## Polar metabolites in colonic contents of C57BL/6 mice on a standard diet (positive-mode reversed-phase LC-MS)

Colonic contents were collected from adult C57BL/6 mice fed a standard control diet for three weeks. These mice were the controls in a study of galactooligosaccharide (GOS), a prebiotic fibre that gut bacteria ferment and that reduces anxiety-like behaviour. Colonic contents are a mix of undigested diet, host secretions and the products of the gut microbiota.

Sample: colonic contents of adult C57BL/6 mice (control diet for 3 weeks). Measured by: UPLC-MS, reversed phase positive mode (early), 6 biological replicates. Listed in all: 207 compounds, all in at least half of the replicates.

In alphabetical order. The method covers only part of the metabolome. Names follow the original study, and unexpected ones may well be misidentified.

metabolite	seen_in
1-Methyl-4-imidazoleacetic acid	6/6
1-Methyl-5-imidazoleacetic acid	6/6
1-Methyladenine	3/6
1-Methyladenosine	6/6
1-Pyrroline-5-carboxylic acid	6/6
2'-O-Methylcytidine	6/6
2-Hydroxyglutaric acid	6/6
2-Oxoarginine (tentative)	6/6
2-Piperidinone	6/6
2-Pyrrolidineacetic acid	6/6
3-Aminoisobutyric acid	6/6
3-Ureidoisobutyric acid	6/6
3-Ureidopropionic acid	6/6
4-Guanidinobutanoic acid	6/6
5'-Methylthioadenosine	6/6
5-Aminovaleric acid	6/6
5-Aminovaleric acid betaine	6/6
5-Hydroxyindoleacetic acid	6/6
7-Methylguanine	6/6
Adenine	6/6
Adenosine	6/6
ADMA or SDMA	6/6
Agmatine	6/6
Alanine	6/6
Alanylleucine	6/6
AMP	6/6
Arginine	6/6
Asparagine	6/6
Aspartic acid	6/6
beta-Alanine	6/6
Betaine	6/6
Betaine aldehyde	4/6
Biotin	4/6
CAR 2:0	6/6
CAR 3:0	6/6
CAR 3:0;DC	6/6
CAR 4:0	6/6
CAR 4:0;OH	6/6
Carboxyethyl-GABA	6/6
Carnitine	6/6
Choline	6/6
Citrulline	6/6
CMP	6/6
Creatine	6/6
Creatinine	6/6
Cysteic acid	6/6
Cysteine	6/6
Cysteinesulfinic acid	6/6
Cysteinylglycine	6/6
Cysteinylglycine disulfide (tentative)	5/6
Cystine	6/6
Cytidine	6/6
Cytosine	6/6
dCMP	3/6
Deoxyadenosine	5/6
Deoxycarnitine	6/6
Deoxycytidine	6/6
Diaminopimelic acid	6/6
Dihydrobiopterin	3/6
Dimethylglycine	6/6
Ergothioneine	6/6
Ethyl alpha-glucopyranoside	6/6
Formiminoglutamic acid	6/6
Fructosyllysine	6/6
gamma-Glutamyl-epsilon-lysine	6/6
gamma-Glutamylalanine	6/6
gamma-Glutamylcitrulline (tentative)	4/6
gamma-Glutamylglutamic acid	4/6
gamma-Glutamylglutamine	6/6
gamma-Glutamylisoleucine (tentative)	6/6
gamma-Glutamylleucine	6/6
gamma-Glutamyllysine	6/6
gamma-Glutamylmethionine	6/6
gamma-Glutamylphenylalanine	6/6
gamma-Glutamylserine	6/6
gamma-Glutamylthreonine	6/6
gamma-Glutamyltyrosine	6/6
gamma-Glutamylvaline	5/6
Glutamic acid	6/6
Glutamic acid 5-methyl ester	6/6
Glutamine	6/6
Glutaminylleucine	6/6
Glutamyl-meso-diaminopimelic acid	6/6
Glycerol 3-phosphate	6/6
Glycerophosphocholine	6/6
Glycerophosphoethanolamine	6/6
Glycerophosphoinositol (tentative)	6/6
Glycerophosphoserine (tentative)	3/6
Glycine	6/6
Glycylisoleucine	6/6
Glycylleucine	6/6
Glycylvaline	6/6
Guanidoacetic acid	6/6
Guanine	6/6
Guanosine	6/6
Hercynine (tentative)	3/6
Histidylalanine	6/6
Homocitrulline	4/6
Homocysteine	3/6
Hydroxymethylpyrimidine	6/6
Hypotaurine	6/6
Hypoxanthine	6/6
Imidazoleacetic acid	6/6
Imidazolelactic acid	6/6
Imidazolepropionic acid	6/6
Inosine	6/6
Isoleucine	6/6
Kynurenine	6/6
Leucine	6/6
Leucylalanine	6/6
Leucylglutamine (tentative)	6/6
Leucylglycine	6/6
Lys-Leu	6/6
Lysine	6/6
Methionine	6/6
Methionine sulfoxide	6/6
Methylphosphate	6/6
Mevalonolactone	4/6
N,N,N-Trimethyl-alanylproline betaine	6/6
N,N-Dimethyl-5-aminovaleric acid	6/6
N,N-Dimethylalanine	6/6
N-Acetyl-3-methylhistidine (tentative)	6/6
N-Acetylarginine	6/6
N-Acetylasparagine	6/6
N-Acetylcadaverine	6/6
N-Acetylcysteine	6/6
N-Acetylglucosamine or N-Acetylgalactosamine	6/6
N-Acetylglucosaminylasparagine	6/6
N-Acetylglutamic acid	6/6
N-Acetylglutamine	6/6
N-Acetylhistamine	4/6
N-Acetylhistidine	6/6
N-Acetylisoputreanine	6/6
N-Acetylmethionine sulfoxide	6/6
N-Acetylneuraminic acid	6/6
N-Acetylproline	6/6
N-Acetylputrescine	6/6
N-Acetylserine	6/6
N-alpha-Acetylornithine	6/6
N-Carbamoylputrescine	6/6
N-Glycolylneuraminic acid	6/6
N-Methyl-GABA	5/6
N-Methylalanine	6/6
N-Methylhydroxyproline (tentative)	3/6
N-Methylproline	6/6
N-Monomethylarginine	3/6
N1,N12-Diacetylspermine	6/6
N1,N8-Diacetylspermidine (tentative)	4/6
N1-Acetylspermidine or N8-Acetylspermidine	6/6
N1-Methyl-2-pyridone-5-carboxamide	6/6
N1-Methyl-4-pyridone-3-carboxamide	6/6
N2-Acetyl-N6-methyllysine	4/6
N6,N6,N6-Trimethyllysine	6/6
N6-Carboxymethyllysine	6/6
N6-Methyladenosine	6/6
N6-Methyllysine	6/6
Nicotianamine	3/6
Nicotinamide	6/6
Nicotinamide riboside	6/6
Nicotinic acid	6/6
Nicotinic acid riboside	6/6
o-Tyrosine	4/6
Ornithine	6/6
Oxindole	6/6
Pantetheine	6/6
Pantothenic acid	6/6
Phe-Ala	6/6
Phe-Gly	6/6
Phenylalanine	6/6
Phosphate	6/6
Phosphocholine	6/6
Picolinic acid	6/6
Pipecolic acid	6/6
Proline	6/6
Prolylglycine	6/6
Pterin	6/6
Putrescine	6/6
Pyridoxal	6/6
Pyridoxamine	6/6
Pyroglutamine (tentative)	6/6
Quinolinic acid	6/6
Riboflavin	6/6
Sarcosine	6/6
Serine	6/6
Serotonin	5/6
Spermidine	6/6
Stachydrine	6/6
Succinylcarnitine	6/6
Taurine	6/6
Thiamine	6/6
Thioproline	6/6
Threonine	6/6
trans-4-Hydroxyproline	6/6
Trigonelline	6/6
Trimethylamine N-oxide	6/6
Tryptophan	6/6
Tryptophylglycine	6/6
Tyramine	6/6
Tyrosine	6/6
Uracil	6/6
Urocanic acid	6/6
Valine	6/6
Valylglutamine	6/6
Valylglycine	6/6
Valylleucine	6/6
Xanthine	6/6
Xanthurenic acid	6/6

The list is broad in amino acids, dipeptides, gamma-glutamyl peptides and polyamines. Some entries are characteristic of bacteria: diaminopimelic acid and glutamyl-meso-diaminopimelic acid are peptidoglycan components, and imidazolepropionic acid and 5-aminovaleric acid are microbial fermentation products. Tryptophan-derived compounds include serotonin, kynurenine, xanthurenic acid and oxindole.